**LLGL2 (LLGL scribble cell polarity complex component 2) in Sus scrofa**

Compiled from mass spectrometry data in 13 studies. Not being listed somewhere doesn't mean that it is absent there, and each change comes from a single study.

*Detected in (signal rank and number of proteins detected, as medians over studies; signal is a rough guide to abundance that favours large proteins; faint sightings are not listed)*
stomach fundus | #470 of 2400 (1 study)
lung | #860 of 4600 (1 study)
ileum | #930 of 3300 (1 study)
stomach pylorus | #920 of 3000 (1 study)
duodenum | #1100 of 3500 (1 study)
pancreatic ductal organoids | #1800 of 8300 (1 study)
anterior pituitary cells | #1700 of 6400 (1 study)
IPEC-J2 cells | #1100 of 2000 (1 study)
endometrium | #1700 of 5100 (1 study)
jejunum | #1400 of 3500 (1 study)
lung lower lobe | #1500 of 3200 (1 study)
distal colon | #1500 of 3200 (1 study)
proximal colon | #1600 of 3500 (1 study)
lung upper lobe | #1500 of 2900 (1 study)
lung | #1900 of 4200 (2 studies, 1600 to 2200)
liver | #2300 of 5600 (1 study)
IPEC-J2 cells (Sus scrofa with Salmonella enterica) | #1400 of 2100 (1 study)
kidney | #1800 of 3300 (1 study)
pancreas | #2700 of 6500 (2 studies, 1900 to 3500)
cecum | #2200 of 3500 (1 study)